## Caenorhabditis elegans CELE_Y37E11B.10, BRCT domain-containing protein

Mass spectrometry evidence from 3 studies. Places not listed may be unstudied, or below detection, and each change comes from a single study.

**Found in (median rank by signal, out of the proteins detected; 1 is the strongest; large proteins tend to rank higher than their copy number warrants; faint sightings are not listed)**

  whole animal [rank 2600 of 4300 (1 study)]
  young adult [rank 2900 of 5400 (1 study)]

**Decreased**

  insoluble protein aggregates from Caenorhabditis elegans | day 6 vs day 0, wild type | quantified only in wt D0 (n=3)